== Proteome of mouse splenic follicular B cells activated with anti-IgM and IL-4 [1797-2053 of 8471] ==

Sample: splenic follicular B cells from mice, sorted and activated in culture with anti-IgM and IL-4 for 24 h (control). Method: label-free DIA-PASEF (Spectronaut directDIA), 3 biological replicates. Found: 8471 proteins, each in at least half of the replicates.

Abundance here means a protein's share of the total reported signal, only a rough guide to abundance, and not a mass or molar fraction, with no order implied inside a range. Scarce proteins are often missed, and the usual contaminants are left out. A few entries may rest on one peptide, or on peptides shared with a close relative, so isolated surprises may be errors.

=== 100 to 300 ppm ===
- Apool [Q78IK4]
- Arf4 [P61750]
- Arfgap2 [Q99K28]
- Ash2l [Q91X20]
- Cdc73 [Q8JZM7]
- Dcaf8 [Q8N7N5]
- Dnajc3 [Q91YW3]
- Ep400 [Q8CHI8]
- Gga2 [Q6P5E6]
- Gsdmd [Q9D8T2]
- Gtf3c4 [Q8BMQ2]
- Hars2 [Q99KK9]
- Ik [Q9Z1M8]
- Ilkap [Q8R0F6]
- Man2c1 [Q91W89]
- Mark2 [Q05512]
- Mkrn1 [Q9QXP6]
- Mrpl37 [Q921S7]
- Noc2l [Q9WV70]
- Nt5c3b [Q3UFY7]
- Pax5 [Q02650]
- Pdxk [Q8K183]
- Ppp2r1b [Q7TNP2]
- Prrc1 [Q3UPH1]
- Rab5b [P61021]
- Rbm17 [Q8JZX4]
- Rfc1 [P35601]
- Sec61g [P60060]
- Skic2 [Q6NZR5]
- Srprb [P47758]
- Srrm1 [Q52KI8]
- Tmed5 [Q9CXE7]
- Ttc27 [Q8CD92]
- Ttpal [Q9D3D0]
- Ube2z [Q3UE37]
- Vapa [Q9WV55]
- Vcl [Q64727]
- Vps39 [Q8R5L3]
- Wdr77 [Q99J09]
- Zfr [O88532]

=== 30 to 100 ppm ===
- Abcb7 [Q61102]
- Abcd1 [P48410]
- Acat2 [Q8CAY6]
- Acot13 [Q9CQR4]
- Afg3l2 [Q8JZQ2]
- Agps [Q8C0I1]
- Ak3 [Q9WTP7]
- Aldh1b1 [Q9CZS1]
- Ap1g2 [O88512]
- Ap3m1 [Q9JKC8]
- Apaf1 [O88879]
- Apbb1ip [Q8R5A3]
- Appl1 [Q8K3H0]
- Arf5 [P84084]
- Arfgef2 [A2A5R2]
- Arhgap26 [Q6ZQ82]
- Arih1 [Q9Z1K5]
- Arpc1a [Q9R0Q6]
- Atad1 [Q9D5T0]
- Atm [Q62388]
- Atp5me [Q06185]
- B4galnt1 [Q09200]
- Bcas2 [Q9D287]
- Bles03 [Q8VD62]
- Blnk [Q9QUN3]
- Bola2 [Q8BGS2]
- Bpnt1 [Q9Z0S1]
- Brcc3 [P46737]
- Cbx5 [Q61686]
- Cd38 [P56528]
- Cdc40 [Q9DC48]
- Cebpz [P53569]
- Chd8 [Q09XV5]
- Clpp [O88696]
- Cnot10 [Q8BH15]
- Cobll1 [Q3UMF0]
- Cops6 [O88545]
- Copz1 [P61924]
- Cr2 [P19070]
- Cryzl1 [Q921W4]
- Csrp1 [P97315]
- Ctps1 [P70698]
- Ctr9 [Q62018]
- Cybc1 [Q3TYS2]
- Dcun1d1 [Q9QZ73]
- Ddx24 [Q9ESV0]
- Decr1 [Q9CQ62]
- Dffb [O54788]
- Dhrs1 [Q99L04]
- Dock9 [Q8BIK4]
- Dpp4 [P28843]
- Dstn [Q9R0P5]
- Dynlrb1 [P62627]
- Echs1 [Q8BH95]
- Edc3 [Q8K2D3]
- Eea1 [Q8BL66]
- Efr3a [Q8BG67]
- Eif1a [Q60872]
- Eif2b4 [Q61749]
- Eif2b5 [Q8CHW4]
- Eif2d [Q61211]
- Eif4b [Q8BGD9]
- Eif4e [P63073]
- Eif4h [Q9WUK2]
- Epb41 [P48193]
- Erh [P84089]
- Ero1a [Q8R180]
- Exoc4 [O35382]
- Exosc7 [Q9D0M0]
- Fchsd2 [Q3USJ8]
- Foxk1 [P42128]
- Fryl [F8VQ05]
- Fxr1 [Q61584]
- Galnt1 [O08912]
- Gmppa [Q922H4]
- Gne [Q91WG8]
- Gnl3 [Q8CI11]
- Gns [Q8BFR4]
- Gphn [Q8BUV3]
- Gripap1 [Q8VD04]
- Grk6 [O70293]
- Gstt2 [Q61133]
- Gtf2b [P62915]
- Gtf3c1 [Q8K284]
- H2-Q7 [P14429]
- Hmgn5 [Q9JL35]
- Hnrnph3 [D3YWT1]
- Hpf1 [Q8CFE2]
- Hspa1b [P17879]
- Htra2 [Q9JIY5]
- Icam2 [P35330]
- Igbp1 [Q61249]
- Ints11 [Q9CWS4]
- IntS13 [Q8QZV7]
- Ints7 [Q7TQK1]
- Irag2 [Q60664]
- Isoc1 [Q91V64]
- Itch [Q8C863]
- Itpk1 [Q8BYN3]
- Iws1 [Q8C1D8]
- Kat7 [Q5SVQ0]
- Kdm2a [P59997]
- Ldah [Q8BVA5]
- Lgals1 [P16045]
- Lims1 [Q99JW4]
- Lrrc40 [Q9CRC8]
- Lrrfip1 [Q3UZ39]
- Ltn1 [Q6A009]
- Mcmbp [Q8R3C0]
- Mdc1 [Q5PSV9]
- Mecr [Q9DCS3]
- Mettl1 [Q9Z120]
- Mettl26 [Q9DCS2]
- Mideas [E9Q2I4]
- Mta3 [Q924K8]
- Myef2 [Q8C854]
- Nbas [E9Q411]
- Ncoa3 [O09000]
- Ncor1 [Q60974]
- Ndufb3 [Q9CQZ6]
- Nfkbia [Q9Z1E3]
- Nfkbie [O54910]
- Nle1 [Q8VEJ4]
- Npc2 [Q9Z0J0]
- Nploc4 [P60670]
- Npm3 [Q9CPP0]
- Nrf1 [Q9WU00]
- Nt5c2 [Q3V1L4]
- Nudcd1 [Q6PIP5]
- Nup188 [Q6ZQH8]
- Nup88 [Q8CEC0]
- Ociad1 [Q9CRD0]
- P10404 (MLV-related proviral Env polyprotein)
- Pacs1 [Q8K212]
- Pafah1b2 [Q61206]
- Paxbp1 [P58501]
- Pcca [Q91ZA3]
- Pcyt2 [Q922E4]
- Pdcd2 [P46718]
- Pfdn5 [Q9WU28]
- Pik3r1 [P26450]
- Pip4k2a [O70172]
- Plgrkt [Q9D3P8]
- Plin3 [Q9DBG5]
- Pmpca [Q9DC61]
- Pmpcb [Q9CXT8]
- Pold2 [O35654]
- Polr2g [P62488]
- Polr3h [Q9D2C6]
- Ppil4 [Q9CXG3]
- Ppp2r5a [Q6PD03]
- Ppp4r3a [Q6P2K6]
- Prmt3 [Q922H1]
- Psmd9 [Q9CR00]
- Psph [Q99LS3]
- Pus1 [Q9WU56]
- Rab43 [Q8CG50]
- Rab6a [P35279]
- Rap2c [Q8BU31]
- Rbm28 [Q8CGC6]
- Rcsd1 [Q3UZA1]
- Rdh11 [Q9QYF1]
- Riox2 [Q8CD15]
- Rnf114 [Q9ET26]
- Rnf2 [Q9CQJ4]
- Rnf20 [Q5DTM8]
- Rngtt [O55236]
- Rock1 [P70335]
- Rps6ka5 [Q8C050]
- Rtf1 [A2AQ19]
- Sbds [P70122]
- Sec16a [E9QAT4]
- Sec61b [Q9CQS8]
- Sel1l [Q9Z2G6]
- Sell [P18337]
- Skic3 [F8VPK0]
- Skp1 [Q9WTX5]
- Slc4a1ap [E9PX68]
- Sltm [Q8CH25]
- Smarcd1 [Q61466]
- Sms [P97355]
- Snap29 [Q9ERB0]
- Spg21 [Q9CQC8]
- Sqstm1 [Q64337]
- Srbd1 [Q497V5]
- Stag1 [Q9D3E6]
- Syne3 [Q4FZC9]
- Tbcb [Q9D1E6]
- Tbrg4 [Q91YM4]
- Timm13 [P62075]
- Timm50 [Q9D880]
- Tmed10 [Q9D1D4]
- Tmem33 [Q9CR67]
- Tmsb4x [P20065]
- Tpm4 [Q6IRU2]
- Trmt2a [Q8BNV1]
- Tubg1 [P83887]
- Tubgcp2 [Q921G8]
- Tut1 [Q8R3F9]
- Txnrd2 [Q9JLT4]
- Ube2m [P61082]
- Ube2o [Q6ZPJ3]
- Ube4a [E9Q735]
- Ubr1 [O70481]
- Ubr2 [Q6WKZ8]
- Urod [P70697]
- Usp19 [Q3UJD6]
- Utp6 [Q8VCY6]
- Uvrag [Q8K245]
- Virma [A2AIV2]
- Vps11 [Q91W86]
- Wnk1 [P83741]
- Xpo4 [Q9ESJ0]
- Xrcc6 [P23475]
- Zbed5 [B2RPU8]
- Zpr1 [Q62384]
- Zzef1 [Q5SSH7]